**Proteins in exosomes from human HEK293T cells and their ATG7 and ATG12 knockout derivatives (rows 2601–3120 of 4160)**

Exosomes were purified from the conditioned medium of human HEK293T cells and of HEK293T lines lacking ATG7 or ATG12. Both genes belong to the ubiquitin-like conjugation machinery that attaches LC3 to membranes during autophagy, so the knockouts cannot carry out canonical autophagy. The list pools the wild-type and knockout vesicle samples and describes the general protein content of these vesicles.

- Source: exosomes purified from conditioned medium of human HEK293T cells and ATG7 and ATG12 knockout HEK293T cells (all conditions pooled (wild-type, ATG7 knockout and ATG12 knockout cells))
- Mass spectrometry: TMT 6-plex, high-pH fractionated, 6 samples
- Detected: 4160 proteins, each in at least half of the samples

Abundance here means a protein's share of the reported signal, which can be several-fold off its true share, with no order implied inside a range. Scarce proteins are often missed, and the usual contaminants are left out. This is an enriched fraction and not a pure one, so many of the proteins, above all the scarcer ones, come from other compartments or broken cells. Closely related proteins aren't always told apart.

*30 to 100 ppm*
- AAR2, Protein AAR2 homolog
- AATF, Protein AATF
- ABCF3, ATP-binding cassette sub-family F member 3
- ACAT1, Acetyl-CoA acetyltransferase, mitochondrial
- ACTR10, Actin-related protein 10
- ACVR1, Activin receptor type-1
- ACVR2A, Activin receptor type-2A
- ADAM22, Disintegrin and metalloproteinase domain-containing protein 22
- ADD2, Beta-adducin
- ADRM1, Proteasomal ubiquitin receptor ADRM1
- AGFG1, Arf-GAP domain and FG repeat-containing protein 1
- AGO2, Protein argonaute-2
- AGPAT1, 1-acyl-sn-glycerol-3-phosphate acyltransferase alpha
- AGPAT2, 1-acyl-sn-glycerol-3-phosphate acyltransferase beta
- AKAP13, A-kinase anchor protein 13
- AKAP5, A-kinase anchor protein 5
- AKT1S1, Proline-rich AKT1 substrate 1
- ALDH1A1/ALDH2, Aldehyde dehydrogenase 1A1
- ALYREF, THO complex subunit 4
- ANAPC7, Anaphase-promoting complex subunit 7
- ANGEL1, Protein angel homolog 1
- ANP32B, Acidic leucine-rich nuclear phosphoprotein 32 family member B
- AOC2/AOC3, Amine oxidase [copper-containing] 2
- AP3M1, AP-3 complex subunit mu-1
- ARGLU1, Arginine and glutamate-rich protein 1
- ARHGAP1, Rho GTPase-activating protein 1
- ARHGEF7, Rho guanine nucleotide exchange factor 7
- ARIH1, E3 ubiquitin-protein ligase ARIH1
- ARL13B, ADP-ribosylation factor-like protein 13B
- ARMC6, Armadillo repeat-containing protein 6
- ARMT1, Damage-control phosphatase ARMT1
- ARRB1, Beta-arrestin-1
- ARRB2, Beta-arrestin-2
- ASMTL, Probable bifunctional dTTP/UTP pyrophosphatase/methyltransferase protein
- ASPM, Abnormal spindle-like microcephaly-associated protein
- ASPSCR1, Tether containing UBX domain for GLUT4
- ATAD1, Outer mitochondrial transmembrane helix translocase
- ATAD3A, ATPase family AAA domain-containing protein 3A
- ATP5F1C, ATP synthase F(1) complex subunit gamma, mitochondrial
- ATP5PF, ATP synthase peripheral stalk subunit F6, mitochondrial
- AURKA, Aurora kinase A
- AXIN1, Axin-1
- BABAM1, BRISC and BRCA1-A complex member 1
- BABAM2, BRISC and BRCA1-A complex member 2
- BAG4, BAG family molecular chaperone regulator 4
- BCAP29, B-cell receptor-associated protein 29
- BICD2, Protein bicaudal D homolog 2
- BID, BH3-interacting domain death agonist
- BIN3, Bridging integrator 3
- BMPR1A, Bone morphogenetic protein receptor type-1A
- BMS1, Ribosome biogenesis protein BMS1 homolog
- BTBD2, BTB/POZ domain-containing protein 2
- BUD13, BUD13 homolog
- C1orf21, Uncharacterized protein C1orf21
- C1QBP, Complement component 1 Q subcomponent-binding protein, mitochondrial
- C1QTNF3, Complement C1q tumor necrosis factor-related protein 3
- C1R, Complement C1r subcomponent
- CABLES1, CDK5 and ABL1 enzyme substrate 1
- CADM4, Cell adhesion molecule 4
- CAMK1, Calcium/calmodulin-dependent protein kinase type 1
- CAMLG, Guided entry of tail-anchored proteins factor CAMLG
- CAMSAP3, Calmodulin-regulated spectrin-associated protein 3
- CAPRIN1, Caprin-1
- CCDC12, Coiled-coil domain-containing protein 12
- CCDC167, Coiled-coil domain-containing protein 167
- CCDC59, Thyroid transcription factor 1-associated protein 26
- CCDC61, Centrosomal protein CCDC61
- CCS, Copper chaperone for superoxide dismutase
- CD2BP2, CD2 antigen cytoplasmic tail-binding protein 2
- CD58, Lymphocyte function-associated antigen 3
- CDC42SE2, CDC42 small effector protein 2
- CDIP1, Cell death-inducing p53-target protein 1
- CDKN2A, Cyclin-dependent kinase inhibitor 2A
- CDON, Cell adhesion molecule-related/down-regulated by oncogenes
- CEBPZ, CCAAT/enhancer-binding protein zeta
- CEP78, Centrosomal protein of 78 kDa
- CEP89, Centrosomal protein of 89 kDa
- CERK, Ceramide kinase
- CHAF1A, Chromatin assembly factor 1 subunit A
- CHD1L, Chromodomain-helicase-DNA-binding protein 1-like
- CHMP4C, Charged multivesicular body protein 4c
- CHRD, Chordin
- CIP2A, Protein CIP2A
- CISD1, CDGSH iron-sulfur domain-containing protein 1
- CKAP2, Cytoskeleton-associated protein 2
- CLCN5, H(+)/Cl(-) exchange transporter 5
- CLEC3B, Tetranectin
- CLN5, Ceroid-lipofuscinosis neuronal protein 5
- CLSTN3, Calsyntenin-3
- CLUH, Clustered mitochondria protein homolog
- CMIP, C-Maf-inducing protein
- CNN2, Calponin-2
- CNOT1, CCR4-NOT transcription complex subunit 1
- CNTFR, Ciliary neurotrophic factor receptor subunit alpha
- COASY, Bifunctional coenzyme A synthase
- COL4A1, Collagen alpha-1(IV) chain
- COPG2, Coatomer subunit gamma-2
- COPS2, COP9 signalosome complex subunit 2
- COPS6, COP9 signalosome complex subunit 6
- CORO7, Coronin-7
- COX6B1, Cytochrome c oxidase subunit 6B1
- CRELD2, Protein disulfide isomerase CRELD2
- CRLF3, Cytokine receptor-like factor 3
- CTDSP1, Carboxy-terminal domain RNA polymerase II polypeptide A small phosphatase 1
- CTSV, Cathepsin L2
- DAZAP1, DAZ-associated protein 1
- DCP1A, mRNA-decapping enzyme 1A
- DDRGK1, DDRGK domain-containing protein 1
- DDX51, ATP-dependent RNA helicase DDX51
- DDX52, Probable ATP-dependent RNA helicase DDX52
- DERL1, Derlin-1
- DHX8, ATP-dependent RNA helicase DHX8
- DNAJB6, DnaJ homolog subfamily B member 6
- DNAJC10, DnaJ homolog subfamily C member 10
- DNAJC2, DnaJ homolog subfamily C member 2
- DNAJC5, DnaJ homolog subfamily C member 5
- DNAJC9, DnaJ homolog subfamily C member 9
- DNTTIP2, Deoxynucleotidyltransferase terminal-interacting protein 2
- DPY30, Protein dpy-30 homolog
- DRG2, Developmentally-regulated GTP-binding protein 2
- DTNB, Dystrobrevin beta
- DUSP9, Dual specificity protein phosphatase 9
- DYNLT1, Dynein light chain Tctex-type 1
- ECPAS, Proteasome adapter and scaffold protein ECM29
- EEFSEC, Selenocysteine-specific elongation factor
- EFEMP1, EGF-containing fibulin-like extracellular matrix protein 1
- EGLN1, Egl nine homolog 1
- EIF2AK2, Interferon-induced, double-stranded RNA-activated protein kinase
- EIF2B4, Translation initiation factor eIF2B subunit delta
- EIF4EBP1, Eukaryotic translation initiation factor 4E-binding protein 1
- ELMOD2, ELMO domain-containing protein 2
- ELP3, Elongator complex protein 3
- ENDOD1, Endonuclease domain-containing 1 protein
- ENTREP3, Protein ENTREP3
- EPHA5, Ephrin type-A receptor 5
- EPHB3, Ephrin type-B receptor 3
- EPN2, Epsin-2
- ERCC6L, DNA excision repair protein ERCC-6-like
- ERICH5, Glutamate-rich protein 5
- ERLEC1, Endoplasmic reticulum lectin 1
- ERLIN1, Erlin-1
- EVA1B, Protein eva-1 homolog B
- EXOC5, Exocyst complex component 5
- EXOC6B, Exocyst complex component 6B
- EXOSC1, Exosome complex component CSL4
- EXOSC2, Exosome complex component RRP4
- EXOSC7, Exosome complex component RRP42
- FADS2, Acyl-CoA 6-desaturase
- FAH, Fumarylacetoacetase
- FAM168A, Protein FAM168A
- FAM241A, Uncharacterized protein FAM241A
- FAM89A, Protein FAM89A
- FAM91A1, Protein FAM91A1
- FAM98B, Protein FAM98B
- FBXW11, F-box/WD repeat-containing protein 11
- FKBP14, Peptidyl-prolyl cis-trans isomerase FKBP14
- FLII, Protein flightless-1 homolog
- FLRT3, Leucine-rich repeat transmembrane protein FLRT3
- FNBP1L, Formin-binding protein 1-like
- FOXK1, Forkhead box protein K1
- FTL, Ferritin light chain
- FUT8, Alpha-(1,6)-fucosyltransferase
- FXR2, RNA-binding protein FXR2
- FXYD6, FXYD domain-containing ion transport regulator 6
- FZD1, Frizzled-1
- GAL, Galanin peptides
- GATAD2B, Transcriptional repressor p66-beta
- GBA1, Lysosomal acid glucosylceramidase
- GCLC, Glutamate--cysteine ligase catalytic subunit
- GDAP1, Ganglioside-induced differentiation-associated protein 1
- GDF11, Growth/differentiation factor 11
- GDPD5, Glycerophosphodiester phosphodiesterase domain-containing protein 5
- GEMIN7, Gem-associated protein 7
- GGA3, ADP-ribosylation factor-binding protein GGA3
- GIGYF2, GRB10-interacting GYF protein 2
- GMPPB, Mannose-1-phosphate guanylyltransferase catalytic subunit beta
- GNPAT, Dihydroxyacetone phosphate acyltransferase
- GNPNAT1, Glucosamine 6-phosphate N-acetyltransferase
- GOLM2, Protein GOLM2
- GOLPH3, Golgi phosphoprotein 3
- GORASP2, Golgi reassembly-stacking protein 2
- GPD1L, Glycerol-3-phosphate dehydrogenase 1-like protein
- GPR107, Protein GPR107
- GPSM1, G-protein-signaling modulator 1
- GPX1, Glutathione peroxidase 1
- GSK3A, Glycogen synthase kinase-3 alpha
- GSTA5, Glutathione S-transferase A5
- GSTM3, Glutathione S-transferase Mu 3
- GUCD1, Protein GUCD1
- GULP1, PTB domain-containing engulfment adapter protein 1
- H1-2, Histone H1.2
- H2BC26, Histone H2B type 3-B
- HADHB, Trifunctional enzyme subunit beta, mitochondrial
- HAGH, Hydroxyacylglutathione hydrolase, mitochondrial
- HAPLN3, Hyaluronan and proteoglycan link protein 3
- HCCS, Holocytochrome c-type synthase
- HERC4, Probable E3 ubiquitin-protein ligase HERC4
- HIC2, Hypermethylated in cancer 2 protein
- HK1, Hexokinase-1
- HK2, Hexokinase-2
- HMBS, Porphobilinogen deaminase
- HSBP1, Heat shock factor-binding protein 1
- HSD17B10, 3-hydroxyacyl-CoA dehydrogenase type-2
- HSPA14, Heat shock 70 kDa protein 14
- HSPB1, Heat shock protein beta-1
- HSPBP1, Hsp70-binding protein 1
- HTATSF1, 17S U2 SnRNP complex component HTATSF1
- IFRD1, Interferon-related developmental regulator 1
- IGF2BP2, Insulin-like growth factor 2 mRNA-binding protein 2
- IKBKB, Inhibitor of nuclear factor kappa-B kinase subunit beta
- IL1RAP, Interleukin-1 receptor accessory protein
- ILF2, Interleukin enhancer-binding factor 2
- IQCB1, IQ calmodulin-binding motif-containing protein 1
- IRGQ, Immunity-related GTPase family Q protein
- ISG20L2, Interferon-stimulated 20 kDa exonuclease-like 2
- ITIH5, Inter-alpha-trypsin inhibitor heavy chain H5
- ITM2B, Integral membrane protein 2B
- JOSD1, Josephin-1
- JPH1, Junctophilin-1
- JTB, Protein JTB
- KCTD5, BTB/POZ domain-containing protein KCTD5
- KDSR, 3-ketodihydrosphingosine reductase
- KIF18A, Kinesin-like protein KIF18A
- KIF1C, Kinesin-like protein KIF1C
- KIF3A, Kinesin-like protein KIF3A
- KIF4A/KIF4B, Chromosome-associated kinesin KIF4A
- KIFBP, KIF-binding protein
- KPNA4, Importin subunit alpha-3
- KRIT1, Krev interaction trapped protein 1
- KRR1, KRR1 small subunit processome component homolog
- LAMA2, Laminin subunit alpha-2
- LAMTOR4, Ragulator complex protein LAMTOR4
- LANCL2, LanC-like protein 2
- LAYN, Layilin
- LGALSL, Galectin-related protein
- LITAF, Lipopolysaccharide-induced tumor necrosis factor-alpha factor
- LMNA, Prelamin-A/C
- LRFN3, Leucine-rich repeat and fibronectin type-III domain-containing protein 3
- LRIG1, Leucine-rich repeats and immunoglobulin-like domains protein 1
- LRRC8C, Volume-regulated anion channel subunit LRRC8C
- LRRC8E, Volume-regulated anion channel subunit LRRC8E
- LSM1, U6 snRNA-associated Sm-like protein LSm1
- LSM3, U6 snRNA-associated Sm-like protein LSm3
- LSM5, U6 snRNA-associated Sm-like protein LSm5
- LSM6, U6 snRNA-associated Sm-like protein LSm6
- LZTFL1, Leucine zipper transcription factor-like protein 1
- MAP2K3, Dual specificity mitogen-activated protein kinase kinase 3
- MAP2K7, Dual specificity mitogen-activated protein kinase kinase 7
- MAP3K21, Mitogen-activated protein kinase kinase kinase 21
- MAPKAP1, Target of rapamycin complex 2 subunit MAPKAP1
- MARK1, Serine/threonine-protein kinase MARK1
- MCMBP, Mini-chromosome maintenance complex-binding protein
- MERTK, Tyrosine-protein kinase Mer
- METAP2, Methionine aminopeptidase 2
- METRNL, Meteorin-like protein
- MIEN1, Migration and invasion enhancer 1
- MMP15, Matrix metalloproteinase-15
- MMTAG2, Multiple myeloma tumor-associated protein 2
- MPHOSPH6, M-phase phosphoprotein 6
- MPHOSPH8, M-phase phosphoprotein 8
- MPI, Mannose-6-phosphate isomerase
- MTMR2, Phosphatidylinositol-3,5-bisphosphate 3-phosphatase MTMR2
- MYO9B, Unconventional myosin-IXb
- MZT2A/MZT2B, Mitotic-spindle organizing protein 2A
- NCAPD3, Condensin-2 complex subunit D3
- NCEH1, Neutral cholesterol ester hydrolase 1
- NDFIP2, NEDD4 family-interacting protein 2
- NECAP2, Adaptin ear-binding coat-associated protein 2
- NECTIN1, Nectin-1
- NELL2, Protein kinase C-binding protein NELL2
- NGDN, Neuroguidin
- NIFK, MKI67 FHA domain-interacting nucleolar phosphoprotein
- NISCH, Nischarin
- NME1, Nucleoside diphosphate kinase A
- NMT1, Glycylpeptide N-tetradecanoyltransferase 1
- NOC2L, Nucleolar complex protein 2 homolog
- NOL11, Nucleolar protein 11
- NOM1, Nucleolar MIF4G domain-containing protein 1
- NOP9, Nucleolar protein 9
- NPM3, Nucleoplasmin-3
- NPTX1, Neuronal pentraxin-1
- NSA2, Ribosome biogenesis protein NSA2 homolog
- NUDCD3, NudC domain-containing protein 3
- NUDT16, U8 snoRNA-decapping enzyme
- NUDT4, Diphosphoinositol polyphosphate phosphohydrolase 2
- OFD1, Centriole and centriolar satellite protein OFD1
- OGFR, Opioid growth factor receptor
- OGT, UDP-N-acetylglucosamine--peptide N-acetylglucosaminyltransferase 110 kDa subunit
- ORAI1, Calcium release-activated calcium channel protein 1
- OTUD6B, Deubiquitinase OTUD6B
- OTUD7B, OTU domain-containing protein 7B
- PAIP1, Polyadenylate-binding protein-interacting protein 1
- PAIP2, Polyadenylate-binding protein-interacting protein 2
- PAPSS1, Bifunctional 3'-phosphoadenosine 5'-phosphosulfate synthase 1
- PARVB, Beta-parvin
- PAWR, PRKC apoptosis WT1 regulator protein
- PBK, Lymphokine-activated killer T-cell-originated protein kinase
- PBXIP1, Pre-B-cell leukemia transcription factor-interacting protein 1
- PCDH10, Protocadherin-10
- PDCL, Phosducin-like protein
- PDE12, 2',5'-phosphodiesterase 12
- PDS5B, Sister chromatid cohesion protein PDS5 homolog B
- PDXDC1, Pyridoxal-dependent decarboxylase domain-containing protein 1
- PDXP, Chronophin
- PELO, Protein pelota homolog
- PEX3, Peroxisomal biogenesis factor 3
- PGAM5, Serine/threonine-protein phosphatase PGAM5, mitochondrial
- PHKA1, Phosphorylase b kinase regulatory subunit alpha, skeletal muscle isoform
- PIGT, GPI-anchor transamidase component PIGT
- PIK3R3, Phosphatidylinositol 3-kinase regulatory subunit gamma
- PITPNA, Phosphatidylinositol transfer protein alpha isoform
- PKN3, Serine/threonine-protein kinase N3
- PLAU, Urokinase-type plasminogen activator
- PLBD2, Putative phospholipase B-like 2
- PLCB1, 1-phosphatidylinositol 4,5-bisphosphate phosphodiesterase beta-1
- PLCL2, Inactive phospholipase C-like protein 2
- PLD1, Phospholipase D1
- PLEC, Plectin
- PLEK, Pleckstrin
- PLEKHH3, Pleckstrin homology domain-containing family H member 3
- PLEKHO2, Pleckstrin homology domain-containing family O member 2
- PLP2, Proteolipid protein 2
- PLSCR1, Phospholipid scramblase 1
- PLXND1, Plexin-D1
- PMAIP1, Phorbol-12-myristate-13-acetate-induced protein 1
- PNO1, RNA-binding protein PNO1
- POFUT1, GDP-fucose protein O-fucosyltransferase 1
- POLR1B, DNA-directed RNA polymerase I subunit RPA2
- POLR1D, DNA-directed RNA polymerases I and III subunit RPAC2
- POLR3E, DNA-directed RNA polymerase III subunit RPC5
- POSTN, Periostin
- PPM1B, Protein phosphatase 1B
- PPM1L, Protein phosphatase 1L
- PPP2R5E, Serine/threonine-protein phosphatase 2A 56 kDa regulatory subunit epsilon isoform
- PPP3R1, Calcineurin subunit B type 1
- PRDX3, Thioredoxin-dependent peroxide reductase, mitochondrial
- PRKRA, Interferon-inducible double-stranded RNA-dependent protein kinase activator A
- PRPS2, Ribose-phosphate pyrophosphokinase 2
- PRPSAP2, Phosphoribosyl pyrophosphate synthase-associated protein 2
- PRRC1, Protein PRRC1
- PRXL2B, Prostamide/prostaglandin F synthase
- PSMB3, Proteasome subunit beta type-3
- PSMB4, Proteasome subunit beta type-4
- PSMB5, Proteasome subunit beta type-5
- PSPC1, Paraspeckle component 1
- PSPH, Phosphoserine phosphatase
- PTDSS2, Phosphatidylserine synthase 2
- PTK2, Focal adhesion kinase 1
- PTPA, Serine/threonine-protein phosphatase 2A activator
- PTPRC, Receptor-type tyrosine-protein phosphatase C
- PTRHD1, Putative peptidyl-tRNA hydrolase PTRHD1
- PURB, Transcriptional regulator protein Pur-beta
- PWP2, Periodic tryptophan protein 2 homolog
- PXN, Paxillin
- RAB11FIP2, Rab11 family-interacting protein 2
- RAB24, Ras-related protein Rab-24
- RAB27B, Ras-related protein Rab-27B
- RAB2B, Ras-related protein Rab-2B
- RAB32, Ras-related protein Rab-32
- RAB3GAP2, Rab3 GTPase-activating protein non-catalytic subunit
- RAB6B, Ras-related protein Rab-6B
- RABGEF1, Rab5 GDP/GTP exchange factor
- RAC2, Ras-related C3 botulinum toxin substrate 2
- RAD23A, UV excision repair protein RAD23 homolog A
- RALGAPB, Ral GTPase-activating protein subunit beta
- RALGPS2, Ras-specific guanine nucleotide-releasing factor RalGPS2
- RANBP9, Ran-binding protein 9
- RBM17, Splicing factor 45
- RBM8A, RNA-binding protein 8A
- RBX1, E3 ubiquitin-protein ligase RBX1
- RCC1, Regulator of chromosome condensation
- RCL1, RNA 3'-terminal phosphate cyclase-like protein
- RECQL, ATP-dependent DNA helicase Q1
- REEP4, Receptor expression-enhancing protein 4
- RELA, Transcription factor p65
- RER1, Protein RER1
- RGS17, Regulator of G-protein signaling 17
- RHOT2, Mitochondrial Rho GTPase 2
- RNASEH2A, Ribonuclease H2 subunit A
- RNF121/RNF175, E3 ubiquitin ligase RNF121
- RNF130, E3 ubiquitin-protein ligase RNF130
- RNF167, E3 ubiquitin-protein ligase RNF167
- RPL38, Large ribosomal subunit protein eL38
- RPL39/RPL39P5, Large ribosomal subunit protein eL39
- RPS6KA1, Ribosomal protein S6 kinase alpha-1
- RRP9, U3 small nucleolar RNA-interacting protein 2
- RTKN2, Rhotekin-2
- S100A4, Protein S100-A4
- SAFB, Scaffold attachment factor B1
- SARAF, Store-operated calcium entry-associated regulatory factor
- SART1, U4/U6.U5 tri-snRNP-associated protein 1
- SCUBE3, Signal peptide, CUB and EGF-like domain-containing protein 3
- SDC1, Syndecan-1
- SDF2L1, Stromal cell-derived factor 2-like protein 1
- SEC61A1/SEC61A2, Protein transport protein Sec61 subunit alpha isoform 1
- SEC61G, Protein transport protein Sec61 subunit gamma
- SEMA6A, Semaphorin-6A
- SEPTIN6, Septin-6
- SEZ6L2, Seizure 6-like protein 2
- SGO2, Shugoshin 2
- SH2B1, SH2B adapter protein 1
- SH3BP1, SH3 domain-binding protein 1
- SH3GL2, Endophilin-A1
- SH3PXD2A, SH3 and PX domain-containing protein 2A
- SHMT2, Serine hydroxymethyltransferase, mitochondrial
- SKIC2, Superkiller complex protein 2
- SKIC8, Superkiller complex protein 8
- SLC25A10, Mitochondrial dicarboxylate carrier
- SLC25A13, Electrogenic aspartate/glutamate antiporter SLC25A13, mitochondrial
- SLC26A6, Solute carrier family 26 member 6
- SLC35F5, Solute carrier family 35 member F5
- SLC38A3, Sodium-coupled neutral amino acid transporter 3
- SLC43A1, Large neutral amino acids transporter small subunit 3
- SLC43A2, Large neutral amino acids transporter small subunit 4
- SLC45A4, Solute carrier family 45 member 4
- SLC7A3, Cationic amino acid transporter 3
- SLC7A6, Y+L amino acid transporter 2
- SMARCA4, SWI/SNF-related matrix-associated actin-dependent regulator of chromatin subfamily A member 4
- SMARCC1, SWI/SNF complex subunit SMARCC1
- SMARCC2, SWI/SNF complex subunit SMARCC2
- SNRPF, Small nuclear ribonucleoprotein F
- SNX1, Sorting nexin-1
- SNX17, Sorting nexin-17
- SNX3, Sorting nexin-3
- SNX33, Sorting nexin-33
- SPPL2A, Signal peptide peptidase-like 2A
- SPTLC2, Serine palmitoyltransferase 2
- SRCAP, Helicase SRCAP
- SRGAP1, SLIT-ROBO Rho GTPase-activating protein 1
- SRPK2, SRSF protein kinase 2
- SRRM1, Serine/arginine repetitive matrix protein 1
- SSR3, Translocon-associated protein subunit gamma
- STAG2, Cohesin subunit SA-2
- STK3, Serine/threonine-protein kinase 3
- STMN3, Stathmin-3
- SULT1E1, Sulfotransferase 1E1
- SURF4, Surfeit locus protein 4
- SURF6, Surfeit locus protein 6
- TANC1, Protein TANC1
- TAPBP, Tapasin
- TBC1D13, TBC1 domain family member 13
- TBC1D9B, TBC1 domain family member 9B
- TBL3, Transducin beta-like protein 3
- TCERG1, Transcription elongation regulator 1
- TCTN3, Tectonic-3
- TECPR1, Tectonin beta-propeller repeat-containing protein 1
- TESC, Calcineurin B homologous protein 3
- TEX264, Testis-expressed protein 264
- TGFB1, Transforming growth factor beta-1 proprotein
- TGFBR3, Transforming growth factor beta receptor type 3
- THUMPD3, tRNA (guanine(6)-N(2))-methyltransferase THUMP3
- TIA1/TIAL1, Cytotoxic granule associated RNA binding protein TIA1
- TIMP2, Metalloproteinase inhibitor 2
- TIMP3, Metalloproteinase inhibitor 3
- TMC6, Transmembrane channel-like protein 6
- TMEM115, Transmembrane protein 115
- TMEM205, Transmembrane protein 205
- TMEM33, Transmembrane protein 33
- TMEM94, Transmembrane protein 94
- TMX3, Protein disulfide-isomerase TMX3
- TNFRSF10D, Tumor necrosis factor receptor superfamily member 10D
- TOMM22, Mitochondrial import receptor subunit TOM22 homolog
- TRAF2, TNF receptor-associated factor 2
- TRAF4, TNF receptor-associated factor 4
- TRAFD1, TRAF-type zinc finger domain-containing protein 1
- TRAPPC2L, Trafficking protein particle complex subunit 2-like protein
- TRIO, Triple functional domain protein
- TRIP13, Pachytene checkpoint protein 2 homolog
- TRMT11, tRNA (guanine(10)-N(2))-methyltransferase TRMT11
- TRMT1L, tRNA (guanine(27)-N(2))-dimethyltransferase
- TSPAN3, Tetraspanin-3
- TSPAN31, Tetraspanin-31
- TSPAN33, Tetraspanin-33
- TSSK4, Testis-specific serine/threonine-protein kinase 4
- TTI2, TELO2-interacting protein 2
- TTK, Dual specificity protein kinase TTK
- TUBB8, Tubulin beta-8 chain
- TUBGCP2, Gamma-tubulin complex component 2
- TUBGCP6, Gamma-tubulin complex component 6
- UBA5, Ubiquitin-like modifier-activating enzyme 5
- UBAC2, Ubiquitin-associated domain-containing protein 2
- UBE2A, Ubiquitin-conjugating enzyme E2 A
- UBL5, Ubiquitin-like protein 5
- UBQLN4, Ubiquilin-4
- UBXN6, UBX domain-containing protein 6
- UCK2, Uridine-cytidine kinase 2
- UFD1, Ubiquitin recognition factor in ER-associated degradation protein 1
- UNC5C, Netrin receptor UNC5C
- UQCRC2, Cytochrome b-c1 complex subunit 2, mitochondrial
- UQCRH, Cytochrome b-c1 complex subunit 6, mitochondrial
- USE1, Vesicle transport protein USE1
- USP10, Ubiquitin carboxyl-terminal hydrolase 10
- USP15, Ubiquitin carboxyl-terminal hydrolase 15
- USP33, Ubiquitin carboxyl-terminal hydrolase 33
- USP39, Ubiquitin carboxyl-terminal hydrolase 39
- UTP18, U3 small nucleolar RNA-associated protein 18 homolog
- UTP20, Small subunit processome component 20 homolog
- UTP3, Something about silencing protein 10
- VEGFA, Vascular endothelial growth factor A, long form
- VIRMA, Protein virilizer homolog
- VKORC1L1, Vitamin K epoxide reductase complex subunit 1-like protein 1
- VPS26A, Vacuolar protein sorting-associated protein 26A
- VPS29, Vacuolar protein sorting-associated protein 29
- VPS33B, Vacuolar protein sorting-associated protein 33B
- VPS37A, Vacuolar protein sorting-associated protein 37A
- VRK1, Serine/threonine-protein kinase VRK1
- WASF3, Actin-binding protein WASF3
- WASHC2A/WASHC2C, WASH complex subunit 2A
- WDR11, WD repeat-containing protein 11
- WDR12, Ribosome biogenesis protein WDR12
- WDR74, WD repeat-containing protein 74
- WDR75, WD repeat-containing protein 75
- WNK1, Serine/threonine-protein kinase WNK1
- YIPF3, Protein YIPF3
- ZC3H13, Zinc finger CCCH domain-containing protein 13
- ZDHHC13, Palmitoyltransferase ZDHHC13
- ZDHHC18, Palmitoyltransferase ZDHHC18
- ZNF280C/ZNF280D/ZNF280B, Zinc finger protein 280C
- ZNRD2, Protein ZNRD2
- ZNRF2, E3 ubiquitin-protein ligase ZNRF2